# SCO6264, Reductase in Streptomyces coelicolor

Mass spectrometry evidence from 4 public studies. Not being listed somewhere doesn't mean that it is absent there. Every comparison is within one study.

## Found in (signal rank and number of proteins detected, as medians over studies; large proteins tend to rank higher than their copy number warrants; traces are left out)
cultured cells  #940 of 1800 (3 studies, 810 to 980)

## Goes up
Streptomyces coelicolor colonies grown on SFM agar; strain 2H1A vs wild type: 3.3x (n=3)
Streptomyces coelicolor colonies grown on SFM agar; strain 2H1I vs wild type: 10x (n=3)
Streptomyces coelicolor colonies grown on SFM agar; strain 8H1B vs wild type: 5.3x (n=3)
Streptomyces coelicolor colonies grown on SFM agar; strain 9H1A vs wild type: 12x (n=3)
Streptomyces coelicolor colonies grown on SFM agar; strain 9H1B vs wild type: 4.9x (n=3)